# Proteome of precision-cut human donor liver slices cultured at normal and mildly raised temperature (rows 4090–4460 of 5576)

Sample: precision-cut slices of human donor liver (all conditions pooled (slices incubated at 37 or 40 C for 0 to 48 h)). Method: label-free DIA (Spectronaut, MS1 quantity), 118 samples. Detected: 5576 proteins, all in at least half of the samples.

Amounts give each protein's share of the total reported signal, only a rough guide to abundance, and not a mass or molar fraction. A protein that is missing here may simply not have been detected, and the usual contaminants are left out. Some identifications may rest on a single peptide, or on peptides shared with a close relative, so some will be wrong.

| rank | gene | accession | share (ppm) | found in |
| --- | --- | --- | --- | --- |
| 4090 | LTN1 | O94822 | 8.7 | 118/118 |
| 4091 | EXOG | Q9Y2C4 | 8.7 | 118/118 |
| 4092 | GCK | P35557 | 8.7 | 107/118 |
| 4093 | COG3 | Q96JB2 | 8.7 | 118/118 |
| 4094 | NUP98 | P52948 | 8.7 | 118/118 |
| 4095 | TRIP10 | Q15642 | 8.7 | 118/118 |
| 4096 | PEA15 | Q15121 | 8.7 | 118/118 |
| 4097 | INTS3 | Q68E01 | 8.7 | 118/118 |
| 4098 | MECP2 | P51608 | 8.7 | 118/118 |
| 4099 | PCID2 | Q5JVF3 | 8.6 | 118/118 |
| 4100 | PIGK | Q92643 | 8.6 | 118/118 |
| 4101 | FIS1 | Q9Y3D6 | 8.6 | 118/118 |
| 4102 | OTOF | Q9HC10 | 8.6 | 73/118 |
| 4103 | SELENOK | Q9Y6D0 | 8.6 | 107/118 |
| 4104 | B4GAT1 | O43505 | 8.6 | 118/118 |
| 4105 | PIP4K2B | P78356 | 8.6 | 118/118 |
| 4106 | ESRP2 | Q9H6T0 | 8.6 | 118/118 |
| 4107 | PXDN | Q92626 | 8.6 | 118/118 |
| 4108 | LGALS9B/LGALS9C | Q3B8N2 | 8.6 | 100/118 |
| 4109 | HVCN1 | Q96D96 | 8.6 | 118/118 |
| 4110 | GOLGA7 | Q7Z5G4 | 8.6 | 116/118 |
| 4111 | SLC25A40 | Q8TBP6 | 8.5 | 115/118 |
| 4112 | ASB9 | Q96DX5 | 8.5 | 118/118 |
| 4113 | GIMAP5 | Q96F15 | 8.5 | 118/118 |
| 4114 | VPS52 | Q8N1B4 | 8.5 | 118/118 |
| 4115 | MCL1 | Q07820 | 8.5 | 117/118 |
| 4116 | CMTM3 | Q96MX0 | 8.5 | 95/118 |
| 4117 | PANX1 | Q96RD7 | 8.5 | 108/118 |
| 4118 | COMMD7 | Q86VX2 | 8.5 | 118/118 |
| 4119 | WDR82 | Q6UXN9 | 8.5 | 117/118 |
| 4120 | EXOSC2 | Q13868 | 8.5 | 118/118 |
| 4121 | TPST2 | O60704 | 8.5 | 118/118 |
| 4122 | UBXN6 | Q9BZV1 | 8.5 | 118/118 |
| 4123 | PPP4R3A | Q6IN85 | 8.5 | 118/118 |
| 4124 | MYO10 | Q9HD67 | 8.5 | 90/118 |
| 4125 | SMIM7 | Q9BQ49 | 8.5 | 118/118 |
| 4126 | PTPN23 | Q9H3S7 | 8.4 | 118/118 |
| 4127 | MAP3K20 | Q9NYL2 | 8.4 | 111/118 |
| 4128 | SLC7A2 | P52569 | 8.4 | 118/118 |
| 4129 | CYTH1 | Q15438 | 8.4 | 118/118 |
| 4130 | AP4S1 | Q9Y587 | 8.4 | 116/118 |
| 4131 | BABAM2 | Q9NXR7 | 8.4 | 117/118 |
| 4132 | TUBA8 | Q9NY65 | 8.4 | 118/118 |
| 4133 | TUT7 | Q5VYS8 | 8.4 | 118/118 |
| 4134 | SMAP1 | Q8IYB5 | 8.4 | 118/118 |
| 4135 | NOC3L | Q8WTT2 | 8.4 | 118/118 |
| 4136 | RHOA | P61586 | 8.4 | 117/118 |
| 4137 | LEPROT | O15243 | 8.4 | 118/118 |
| 4138 | TXNDC15 | Q96J42 | 8.4 | 117/118 |
| 4139 | AGTRAP | Q6RW13 | 8.4 | 117/118 |
| 4140 | PIGV | Q9NUD9 | 8.3 | 118/118 |
| 4141 | NXN | Q6DKJ4 | 8.3 | 118/118 |
| 4142 | ABHD15 | Q6UXT9 | 8.3 | 118/118 |
| 4143 | TBK1 | Q9UHD2 | 8.3 | 118/118 |
| 4144 | COQ10B | Q9H8M1 | 8.3 | 85/118 |
| 4145 | CLRN3 | Q8NCR9 | 8.3 | 105/118 |
| 4146 | ATP9B | O43861 | 8.3 | 118/118 |
| 4147 | PGPEP1 | Q9NXJ5 | 8.3 | 118/118 |
| 4148 | DCAF1 | Q9Y4B6 | 8.3 | 118/118 |
| 4149 | DDX41 | Q9UJV9 | 8.3 | 117/118 |
| 4150 | MYORG | Q6NSJ0 | 8.3 | 118/118 |
| 4151 | GOPC | Q9HD26 | 8.3 | 118/118 |
| 4152 | DDX10 | Q13206 | 8.3 | 109/118 |
| 4153 | TUBGCP2 | Q9BSJ2 | 8.3 | 118/118 |
| 4154 | MEAK7 | Q6P9B6 | 8.2 | 117/118 |
| 4155 | ABHD17B | Q5VST6 | 8.2 | 118/118 |
| 4156 | TRAPPC13 | A5PLN9 | 8.2 | 118/118 |
| 4157 | KANK2 | Q63ZY3 | 8.2 | 118/118 |
| 4158 | OPTN | Q96CV9 | 8.2 | 118/118 |
| 4159 | PPP1R12C | Q9BZL4 | 8.2 | 118/118 |
| 4160 | SULT2B1 | O00204 | 8.2 | 101/118 |
| 4161 | DTNB | O60941 | 8.2 | 118/118 |
| 4162 | DBH | P09172 | 8.2 | 118/118 |
| 4163 | PTDSS2 | Q9BVG9 | 8.2 | 118/118 |
| 4164 | ASCC2 | Q9H1I8 | 8.2 | 118/118 |
| 4165 | VPS41 | P49754 | 8.2 | 118/118 |
| 4166 | PPP6R3 | Q5H9R7 | 8.2 | 118/118 |
| 4167 | CPA3 | P15088 | 8.2 | 79/118 |
| 4168 | IGLC2/IGLC3 | P0DOY2 | 8.2 | 117/118 |
| 4169 | PELO | Q9BRX2 | 8.2 | 118/118 |
| 4170 | RPP25L | Q8N5L8 | 8.2 | 118/118 |
| 4171 | LRSAM1 | Q6UWE0 | 8.1 | 118/118 |
| 4172 | NOL6 | Q9H6R4 | 8.1 | 118/118 |
| 4173 | MCAT | Q8IVS2 | 8.1 | 118/118 |
| 4174 | DAGLB | Q8NCG7 | 8.1 | 116/118 |
| 4175 | ITFG2 | Q969R8 | 8.1 | 113/118 |
| 4176 | TCAF1 | Q9Y4C2 | 8.1 | 118/118 |
| 4177 | PF4 | P02776 | 8.1 | 91/118 |
| 4178 | TCEA3 | O75764 | 8.1 | 116/118 |
| 4179 | TRIM56 | Q9BRZ2 | 8.1 | 118/118 |
| 4180 | APP | P05067 | 8.1 | 117/118 |
| 4181 | HAMP | P81172 | 8.1 | 85/118 |
| 4182 | DOCK7 | Q96N67 | 8.1 | 118/118 |
| 4183 | TTC4 | O95801 | 8.1 | 116/118 |
| 4184 | TRIM14 | Q14142 | 8 | 118/118 |
| 4185 | NCKAP1L | P55160 | 8 | 118/118 |
| 4186 | NECTIN3 | Q9NQS3 | 8 | 108/118 |
| 4187 | POLR1C | O15160 | 8 | 116/118 |
| 4188 | HAT1 | O14929 | 8 | 116/118 |
| 4189 | PDGFRB | P09619 | 8 | 118/118 |
| 4190 | GET4 | Q7L5D6 | 8 | 118/118 |
| 4191 | IGHG3 | P01860 | 8 | 109/118 |
| 4192 | PLSCR3 | Q9NRY6 | 8 | 91/118 |
| 4193 | NGDN | Q8NEJ9 | 8 | 84/118 |
| 4194 | PRG4 | Q92954 | 8 | 118/118 |
| 4195 | SAE1 | Q9UBE0 | 8 | 118/118 |
| 4196 | ALDH3A1 | P30838 | 8 | 99/118 |
| 4197 | ADAMTS4 | O75173 | 8 | 100/118 |
| 4198 | NUP37 | Q8NFH4 | 8 | 118/118 |
| 4199 | MANBA | O00462 | 7.9 | 117/118 |
| 4200 | AMDHD2 | Q9Y303 | 7.9 | 99/118 |
| 4201 | DNAJB4 | Q9UDY4 | 7.9 | 118/118 |
| 4202 | UBL5 | Q9BZL1 | 7.9 | 98/118 |
| 4203 | HERC4 | Q5GLZ8 | 7.9 | 118/118 |
| 4204 | THEM4 | Q5T1C6 | 7.9 | 116/118 |
| 4205 | PSMG1 | O95456 | 7.9 | 118/118 |
| 4206 | SOWAHC | Q53LP3 | 7.9 | 118/118 |
| 4207 | PPP1R21 | Q6ZMI0 | 7.9 | 118/118 |
| 4208 | C2CD5 | Q86YS7 | 7.9 | 118/118 |
| 4209 | ATG7 | O95352 | 7.9 | 118/118 |
| 4210 | FYCO1 | Q9BQS8 | 7.9 | 118/118 |
| 4211 | CASP7 | P55210 | 7.8 | 118/118 |
| 4212 | ATOX1 | O00244 | 7.8 | 108/118 |
| 4213 | ZDHHC15 | Q96MV8 | 7.8 | 108/118 |
| 4214 | MRPL12 | P52815 | 7.8 | 86/118 |
| 4215 | GCH1 | P30793 | 7.8 | 118/118 |
| 4216 | CIAO2B | Q9Y3D0 | 7.8 | 118/118 |
| 4217 | BTN3A3 | O00478 | 7.8 | 105/118 |
| 4218 | RPP30 | P78346 | 7.8 | 118/118 |
| 4219 | PIK3R4 | Q99570 | 7.8 | 118/118 |
| 4220 | PPWD1 | Q96BP3 | 7.8 | 99/118 |
| 4221 | EXOC7 | Q9UPT5 | 7.8 | 118/118 |
| 4222 | MYOF | Q9NZM1 | 7.7 | 118/118 |
| 4223 | GIT2 | Q14161 | 7.7 | 118/118 |
| 4224 | LCP2 | Q13094 | 7.7 | 118/118 |
| 4225 | DPY19L3 | Q6ZPD9 | 7.7 | 101/118 |
| 4226 | GNPDA2 | Q8TDQ7 | 7.7 | 116/118 |
| 4227 | NUP54 | Q7Z3B4 | 7.7 | 118/118 |
| 4228 | CCDC69 | A6NI79 | 7.7 | 82/118 |
| 4229 | ALKBH7 | Q9BT30 | 7.7 | 118/118 |
| 4230 | PARP10 | Q53GL7 | 7.7 | 108/118 |
| 4231 | TPD52 | P55327 | 7.7 | 116/118 |
| 4232 | NDC1 | Q9BTX1 | 7.7 | 118/118 |
| 4233 | PNPLA8 | Q9NP80 | 7.7 | 118/118 |
| 4234 | OCLN | Q16625 | 7.7 | 118/118 |
| 4235 | MIF4GD | A9UHW6 | 7.7 | 117/118 |
| 4236 | ABCF2 | Q9UG63 | 7.7 | 108/118 |
| 4237 | PTRH1 | Q86Y79 | 7.6 | 117/118 |
| 4238 | UBR1 | Q8IWV7 | 7.6 | 118/118 |
| 4239 | PTPRJ | Q12913 | 7.6 | 118/118 |
| 4240 | ELMO2 | Q96JJ3 | 7.6 | 115/118 |
| 4241 | THOC5 | Q13769 | 7.6 | 118/118 |
| 4242 | NDUFAF5 | Q5TEU4 | 7.6 | 102/118 |
| 4243 | LRRFIP2 | Q9Y608 | 7.6 | 116/118 |
| 4244 | RELN | P78509 | 7.6 | 106/118 |
| 4245 | FAM98C | Q17RN3 | 7.6 | 118/118 |
| 4246 | RRP1 | P56182 | 7.6 | 118/118 |
| 4247 | VRK2 | Q86Y07 | 7.6 | 106/118 |
| 4248 | RRM2B | Q7LG56 | 7.6 | 118/118 |
| 4249 | ST7 | Q9NRC1 | 7.6 | 118/118 |
| 4250 | FAM83H | Q6ZRV2 | 7.6 | 118/118 |
| 4251 | DIPK1A | Q5T7M9 | 7.5 | 117/118 |
| 4252 | OGT | O15294 | 7.5 | 118/118 |
| 4253 | DIO1 | P49895 | 7.5 | 116/118 |
| 4254 | LRRC8C | Q8TDW0 | 7.5 | 118/118 |
| 4255 | NUDT12 | Q9BQG2 | 7.5 | 118/118 |
| 4256 | UTP20 | O75691 | 7.5 | 118/118 |
| 4257 | BAG5 | Q9UL15 | 7.5 | 118/118 |
| 4258 | SMIM12 | Q96EX1 | 7.5 | 118/118 |
| 4259 | SLC38A9 | Q8NBW4 | 7.5 | 115/118 |
| 4260 | CHMP5 | Q9NZZ3 | 7.5 | 116/118 |
| 4261 | LZTFL1 | Q9NQ48 | 7.5 | 110/118 |
| 4262 | PLRG1 | O43660 | 7.5 | 118/118 |
| 4263 | PIK3CA | P42336 | 7.5 | 118/118 |
| 4264 | RANBP6 | O60518 | 7.4 | 118/118 |
| 4265 | TBC1D5 | Q92609 | 7.4 | 116/118 |
| 4266 | GPD1L | Q8N335 | 7.4 | 118/118 |
| 4267 | ZFYVE1 | Q9HBF4 | 7.4 | 118/118 |
| 4268 | ITGAX | P20702 | 7.4 | 117/118 |
| 4269 | RNF149 | Q8NC42 | 7.4 | 117/118 |
| 4270 | FAM210A | Q96ND0 | 7.4 | 118/118 |
| 4271 | CNN2 | Q99439 | 7.4 | 118/118 |
| 4272 | PLVAP | Q9BX97 | 7.4 | 118/118 |
| 4273 | MAPK9 | P45984 | 7.4 | 113/118 |
| 4274 | PEX6 | Q13608 | 7.4 | 118/118 |
| 4275 | ZNFX1 | Q9P2E3 | 7.4 | 116/118 |
| 4276 | EPDR1 | Q9UM22 | 7.4 | 117/118 |
| 4277 | IL6ST | P40189 | 7.4 | 117/118 |
| 4278 | XRN1 | Q8IZH2 | 7.4 | 118/118 |
| 4279 | SMARCD2 | Q92925 | 7.4 | 118/118 |
| 4280 | ATP2B2 | Q01814 | 7.4 | 118/118 |
| 4281 | PLAUR | Q03405 | 7.3 | 113/118 |
| 4282 | TRIM38 | O00635 | 7.3 | 117/118 |
| 4283 | VCPIP1 | Q96JH7 | 7.3 | 118/118 |
| 4284 | NOTCH2 | Q04721 | 7.3 | 116/118 |
| 4285 | TRIM5 | Q9C035 | 7.3 | 116/118 |
| 4286 | FEN1 | P39748 | 7.3 | 118/118 |
| 4287 | ATG4B | Q9Y4P1 | 7.3 | 109/118 |
| 4288 | UBIAD1 | Q9Y5Z9 | 7.3 | 118/118 |
| 4289 | IGFBP4 | P22692 | 7.3 | 112/118 |
| 4290 | PPIG | Q13427 | 7.3 | 118/118 |
| 4291 | WRNIP1 | Q96S55 | 7.3 | 116/118 |
| 4292 | FOCAD | Q5VW36 | 7.3 | 118/118 |
| 4293 | P2RX7 | Q99572 | 7.2 | 90/118 |
| 4294 | ELOVL6 | Q9H5J4 | 7.2 | 111/118 |
| 4295 | CDKN2AIP | Q9NXV6 | 7.2 | 118/118 |
| 4296 | TBC1D2B | Q9UPU7 | 7.2 | 118/118 |
| 4297 | LEMD3 | Q9Y2U8 | 7.2 | 113/118 |
| 4298 | PTPN3 | P26045 | 7.2 | 116/118 |
| 4299 | OR5M10/OR5M1 | Q6IEU7 | 7.2 | 117/118 |
| 4300 | CAV2 | P51636 | 7.2 | 118/118 |
| 4301 | TPST1 | O60507 | 7.2 | 113/118 |
| 4302 | SLC23A2 | Q9UGH3 | 7.2 | 111/118 |
| 4303 | MRPL23 | Q16540 | 7.2 | 111/118 |
| 4304 | CPSF3 | Q9UKF6 | 7.2 | 118/118 |
| 4305 | C11orf68 | Q9H3H3 | 7.2 | 118/118 |
| 4306 | SLC9B2 | Q86UD5 | 7.2 | 114/118 |
| 4307 | ARPIN | Q7Z6K5 | 7.2 | 108/118 |
| 4308 | ABHD4 | Q8TB40 | 7.2 | 118/118 |
| 4309 | OAS1 | P00973 | 7.2 | 118/118 |
| 4310 | MTMR10 | Q9NXD2 | 7.1 | 114/118 |
| 4311 | CCNK | O75909 | 7.1 | 113/118 |
| 4312 | INTS11 | Q5TA45 | 7.1 | 106/118 |
| 4313 | AGO3 | Q9H9G7 | 7.1 | 118/118 |
| 4314 | ARHGEF1 | Q92888 | 7.1 | 118/118 |
| 4315 | DNAJC2 | Q99543 | 7.1 | 118/118 |
| 4316 | P2RY1 | P47900 | 7.1 | 88/118 |
| 4317 | PLCB3 | Q01970 | 7.1 | 118/118 |
| 4318 | TJP3 | O95049 | 7.1 | 118/118 |
| 4319 | MARCKS | P29966 | 7.1 | 117/118 |
| 4320 | VIPAS39 | Q9H9C1 | 7.1 | 118/118 |
| 4321 | SETD3 | Q86TU7 | 7.1 | 110/118 |
| 4322 | COG2 | Q14746 | 7.1 | 118/118 |
| 4323 | SUN1 | O94901 | 7 | 118/118 |
| 4324 | SORL1 | Q92673 | 7 | 118/118 |
| 4325 | PPFIA1 | Q13136 | 7 | 118/118 |
| 4326 | PLEKHF2 | Q9H8W4 | 7 | 117/118 |
| 4327 | NEU2 | Q9Y3R4 | 7 | 109/118 |
| 4328 | GUCA1B | Q9UMX6 | 7 | 110/118 |
| 4329 | AQR | O60306 | 7 | 118/118 |
| 4330 | CRIP1 | P50238 | 7 | 106/118 |
| 4331 | VPS50 | Q96JG6 | 7 | 118/118 |
| 4332 | SLC4A4 | Q9Y6R1 | 7 | 118/118 |
| 4333 | PRKD2 | Q9BZL6 | 7 | 118/118 |
| 4334 | U2AF1 | Q01081 | 7 | 118/118 |
| 4335 | DHRS13 | Q6UX07 | 7 | 116/118 |
| 4336 | FBLN1 | P23142 | 7 | 118/118 |
| 4337 | RNF14 | Q9UBS8 | 6.9 | 105/118 |
| 4338 | PSME4 | Q14997 | 6.9 | 118/118 |
| 4339 | PPIE | Q9UNP9 | 6.9 | 118/118 |
| 4340 | PLAAT3 | P53816 | 6.9 | 118/118 |
| 4341 | PTPRE | P23469 | 6.9 | 106/118 |
| 4342 | ZC3H14 | Q6PJT7 | 6.9 | 116/118 |
| 4343 | STAP2 | Q9UGK3 | 6.9 | 112/118 |
| 4344 | TTC13 | Q8NBP0 | 6.9 | 101/118 |
| 4345 | SGPP1 | Q9BX95 | 6.9 | 117/118 |
| 4346 | RICTOR | Q6R327 | 6.9 | 118/118 |
| 4347 | PIGO | Q8TEQ8 | 6.9 | 118/118 |
| 4348 | TMEM47 | Q9BQJ4 | 6.9 | 118/118 |
| 4349 | VWF | P04275 | 6.9 | 117/118 |
| 4350 | CYP2A7 | P20853 | 6.9 | 112/118 |
| 4351 | CDC27 | P30260 | 6.9 | 106/118 |
| 4352 | MCAM | P43121 | 6.9 | 118/118 |
| 4353 | ATP7B | P35670 | 6.8 | 118/118 |
| 4354 | APOA2 | P02652 | 6.8 | 109/118 |
| 4355 | WNK1 | Q9H4A3 | 6.8 | 118/118 |
| 4356 | CNNM3 | Q8NE01 | 6.8 | 118/118 |
| 4357 | PCSK6 | P29122 | 6.8 | 118/118 |
| 4358 | BLTP3B | A0JNW5 | 6.8 | 118/118 |
| 4359 | MTMR1 | Q13613 | 6.8 | 118/118 |
| 4360 | PLPP6 | Q8IY26 | 6.8 | 117/118 |
| 4361 | HEATR1 | Q9H583 | 6.8 | 118/118 |
| 4362 | HSPA14 | Q0VDF9 | 6.8 | 118/118 |
| 4363 | RNF40 | O75150 | 6.8 | 103/118 |
| 4364 | CLASP1 | Q7Z460 | 6.8 | 118/118 |
| 4365 | B4GALT7 | Q9UBV7 | 6.8 | 118/118 |
| 4366 | ITGAL | P20701 | 6.8 | 118/118 |
| 4367 | CCPG1 | Q9ULG6 | 6.8 | 117/118 |
| 4368 | USP30 | Q70CQ3 | 6.8 | 116/118 |
| 4369 | ZNF326 | Q5BKZ1 | 6.7 | 116/118 |
| 4370 | ANKRD13A | Q8IZ07 | 6.7 | 118/118 |
| 4371 | KYAT1 | Q16773 | 6.7 | 116/118 |
| 4372 | NCAM1 | P13591 | 6.7 | 108/118 |
| 4373 | SLC9A6 | Q92581 | 6.7 | 106/118 |
| 4374 | GDPD4 | Q6W3E5 | 6.7 | 77/118 |
| 4375 | PEX13 | Q92968 | 6.7 | 118/118 |
| 4376 | MPRIP | Q6WCQ1 | 6.7 | 118/118 |
| 4377 | KPNA2 | P52292 | 6.7 | 116/118 |
| 4378 | TAOK3 | Q9H2K8 | 6.7 | 117/118 |
| 4379 | IL18 | Q14116 | 6.7 | 94/118 |
| 4380 | COX11 | Q9Y6N1 | 6.7 | 118/118 |
| 4381 | PWP2 | Q15269 | 6.7 | 111/118 |
| 4382 | NTAN1 | Q96AB6 | 6.7 | 114/118 |
| 4383 | SSU72 | Q9NP77 | 6.7 | 93/118 |
| 4384 | DUSP12 | Q9UNI6 | 6.7 | 102/118 |
| 4385 | SIGLEC9 | Q9Y336 | 6.6 | 117/118 |
| 4386 | LYRM4 | Q9HD34 | 6.6 | 102/118 |
| 4387 | SUPT5H | O00267 | 6.6 | 118/118 |
| 4388 | RING1 | Q06587 | 6.6 | 118/118 |
| 4389 | LMBRD2 | Q68DH5 | 6.6 | 117/118 |
| 4390 | IFIT5 | Q13325 | 6.6 | 117/118 |
| 4391 | SLC2A1 | P11166 | 6.6 | 118/118 |
| 4392 | GTPBP4 | Q9BZE4 | 6.6 | 118/118 |
| 4393 | SMPD4 | Q9NXE4 | 6.6 | 118/118 |
| 4394 | PARP16 | Q8N5Y8 | 6.6 | 118/118 |
| 4395 | PUM1 | Q14671 | 6.6 | 116/118 |
| 4396 | VPS26C | O14972 | 6.5 | 118/118 |
| 4397 | TM4SF1 | P30408 | 6.5 | 90/118 |
| 4398 | SNX33 | Q8WV41 | 6.5 | 118/118 |
| 4399 | RAB20 | Q9NX57 | 6.5 | 118/118 |
| 4400 | MRPS9 | P82933 | 6.5 | 118/118 |
| 4401 | WDR6 | Q9NNW5 | 6.5 | 117/118 |
| 4402 | FBLIM1 | Q8WUP2 | 6.5 | 91/118 |
| 4403 | RRS1 | Q15050 | 6.5 | 118/118 |
| 4404 | SGSH | P51688 | 6.5 | 118/118 |
| 4405 | DIPK2A | Q8NDZ4 | 6.5 | 114/118 |
| 4406 | OXNAD1 | Q96HP4 | 6.5 | 115/118 |
| 4407 | AZGP1 | P25311 | 6.5 | 99/118 |
| 4408 | NOC4L | Q9BVI4 | 6.5 | 87/118 |
| 4409 | COQ10A | Q96MF6 | 6.5 | 115/118 |
| 4410 | OSBPL2 | Q9H1P3 | 6.5 | 117/118 |
| 4411 | PAK1 | Q13153 | 6.5 | 117/118 |
| 4412 | NUBPL | Q8TB37 | 6.5 | 115/118 |
| 4413 | TRIP6 | Q15654 | 6.5 | 118/118 |
| 4414 | PLEKHA7 | Q6IQ23 | 6.5 | 118/118 |
| 4415 | ZFP42 | Q96MM3 | 6.4 | 104/118 |
| 4416 | IMPACT | Q9P2X3 | 6.4 | 117/118 |
| 4417 | ZFR | Q96KR1 | 6.4 | 118/118 |
| 4418 | B3GLCT | Q6Y288 | 6.4 | 116/118 |
| 4419 | NQO1 | P15559 | 6.4 | 116/118 |
| 4420 | DST | Q03001 | 6.4 | 118/118 |
| 4421 | CLN3 | Q13286 | 6.4 | 113/118 |
| 4422 | ACBD4 | Q8NC06 | 6.4 | 92/118 |
| 4423 | STRN3 | Q13033 | 6.4 | 118/118 |
| 4424 | CCR1 | P32246 | 6.4 | 114/118 |
| 4425 | LIMD1 | Q9UGP4 | 6.4 | 118/118 |
| 4426 | PLXND1 | Q9Y4D7 | 6.4 | 117/118 |
| 4427 | GPX7 | Q96SL4 | 6.4 | 113/118 |
| 4428 | CPNE2 | Q96FN4 | 6.4 | 118/118 |
| 4429 | MCM3 | P25205 | 6.4 | 110/118 |
| 4430 | RAI14 | Q9P0K7 | 6.4 | 118/118 |
| 4431 | ZYG11B | Q9C0D3 | 6.4 | 116/118 |
| 4432 | PFDN2 | Q9UHV9 | 6.4 | 114/118 |
| 4433 | AKAP9 | Q99996 | 6.4 | 118/118 |
| 4434 | SRP19 | P09132 | 6.4 | 110/118 |
| 4435 | LAMB4 | A4D0S4 | 6.3 | 112/118 |
| 4436 | GPR108 | Q9NPR9 | 6.3 | 118/118 |
| 4437 | ARMC8 | Q8IUR7 | 6.3 | 118/118 |
| 4438 | SBF1 | O95248 | 6.3 | 118/118 |
| 4439 | MDN1 | Q9NU22 | 6.3 | 118/118 |
| 4440 | SMAD1 | Q15797 | 6.3 | 116/118 |
| 4441 | WDR5 | P61964 | 6.3 | 118/118 |
| 4442 | KBTBD11 | O94819 | 6.3 | 118/118 |
| 4443 | GPC1 | P35052 | 6.3 | 108/118 |
| 4444 | AKAP8L | Q9ULX6 | 6.3 | 116/118 |
| 4445 | GTPBP1 | O00178 | 6.3 | 115/118 |
| 4446 | PPP1R9B | Q96SB3 | 6.3 | 116/118 |
| 4447 | DDX54 | Q8TDD1 | 6.3 | 118/118 |
| 4448 | SFN | P31947 | 6.3 | 95/118 |
| 4449 | RIT1 | Q92963 | 6.3 | 118/118 |
| 4450 | MTMR12 | Q9C0I1 | 6.3 | 118/118 |
| 4451 | SRRM2 | Q9UQ35 | 6.3 | 118/118 |
| 4452 | SLC38A2 | Q96QD8 | 6.2 | 108/118 |
| 4453 | LLGL2 | Q6P1M3 | 6.2 | 118/118 |
| 4454 | CPEB4 | Q17RY0 | 6.2 | 117/118 |
| 4455 | EIF4E2 | O60573 | 6.2 | 117/118 |
| 4456 | USP19 | O94966 | 6.2 | 118/118 |
| 4457 | ITPRID2 | P28290 | 6.2 | 118/118 |
| 4458 | NAT1 | P18440 | 6.2 | 116/118 |
| 4459 | MOB3A | Q96BX8 | 6.2 | 95/118 |
| 4460 | SYNPO | Q8N3V7 | 6.2 | 114/118 |